**Nascent polypeptide-associated complex subunit alpha-like protein 5 (At1g33040) in Arabidopsis thaliana [Q8LGC6]**

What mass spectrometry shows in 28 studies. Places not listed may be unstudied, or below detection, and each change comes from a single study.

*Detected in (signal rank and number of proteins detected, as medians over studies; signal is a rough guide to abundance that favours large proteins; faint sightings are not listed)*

  embryo: #240 of 1900 (1 study)
  mature pollen: #610 of 3700 (1 study)
  whole plant: #1500 of 4900 (3 studies, 800 to 2100)
  leaf: #1400 of 3100 (4 studies, 1200 to 1800)
  shoot: #1800 of 4400 (3 studies, 1600 to 2200)
  seedling: #1900 of 4100 (14 studies, middle half 1200 to 2100)
  root: #4100 of 6200 (2 studies, 2800 to 5300)

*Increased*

  seeds of Arabidopsis thaliana Col-0; 48 h vs 26 h after imbibition: 5.2-fold (n=3)
  seeds of Arabidopsis thaliana Col-0; 72 h vs 48 h after imbibition: 1.9-fold (n=3)
  seeds of Arabidopsis thaliana accession Col-0; imbibed (48 h) vs after-ripened seeds, monosomal fraction: 11-fold (n=3)
  whole seedlings of Arabidopsis thaliana Col-0 grown 3 days in the dark; 24 h white light vs 0 h (etiolated): 1.6-fold (n=3)
  whole seedlings of Arabidopsis thaliana Col-0 grown 3 days in the dark; 72 h white light vs 0 h (etiolated): 1.8-fold (n=3)
  whole seedlings of Arabidopsis thaliana Col-0 grown 3 days in the dark; 96 h white light vs 0 h (etiolated): 1.9-fold (n=3)
  shoots of 15-day-old Arabidopsis thaliana seedlings; ctu2 mutant vs wild type: 1.5-fold (n=6)

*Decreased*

  rosette leaves of hydroponically grown Arabidopsis thaliana Col-0 plants; simultaneous copper and iron deficiency vs control: 2.1-fold (n=4)
  seeds of Arabidopsis thaliana accession Cvi-0 vs seeds of Arabidopsis thaliana accession Col-0; Cvi-0 vs Col-0, imbibed seeds, monosomal fraction: 4.8-fold (n=3)
  6-day-old Arabidopsis thaliana Col-0 seedlings; lincomycin vs untreated, in Col-0: 2.5-fold (n=3)
  6-day-old Arabidopsis thaliana gun1-102 mutant seedlings; lincomycin vs untreated, in gun1-102 mutant: 3-fold (n=3)
  Arabidopsis thaliana Col-0 plants; carbon starvation vs control with carbon: 2-fold (n=4)
  Arabidopsis thaliana Col-0 plants; nitrogen starvation vs control with nitrogen: 3.1-fold (n=4)
  Arabidopsis thaliana plants; carbon starvation vs control with carbon, in atg5 knockout: 2.3-fold (n=4)
  Arabidopsis thaliana plants; nitrogen starvation vs control with nitrogen, in atg5 knockout: 4.8-fold (n=4); this study has 4 more such comparisons

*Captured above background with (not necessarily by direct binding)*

  streptavidin pull-downs of biotinylated proteins from Arabidopsis thaliana seedlings; Turbo-FMT pull-down vs Turbo-YFP pull-down: 2.7-fold (n=3)